**Gallus gallus RRM domain-containing protein (RBPMS) [F1NAP9]**

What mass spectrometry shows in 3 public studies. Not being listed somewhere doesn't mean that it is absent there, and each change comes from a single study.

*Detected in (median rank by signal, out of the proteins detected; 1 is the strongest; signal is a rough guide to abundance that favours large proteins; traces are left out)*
midbrain — rank 3500 of 5800 (1 study)
chondrogenic micromass culture — rank 3600 of 5900 (1 study)

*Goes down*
chondrogenic micromass cultures from chicken embryonic limb bud chondroprogenitor cells; day 15 vs day 1 of chondrogenic culture: quantified only in Day 1 (n=3)
chondrogenic micromass cultures from chicken embryonic limb bud chondroprogenitor cells; day 6 vs day 1 of chondrogenic culture: quantified only in Day 1 (n=3)

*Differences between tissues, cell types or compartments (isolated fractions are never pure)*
Gallus gallus embryo cells; migrasomes (collagen) vs cell body: 1.7× lower (n=3)
Gallus gallus embryo cells; migrasomes (trypsin) vs cell body: 1.8× lower (n=2)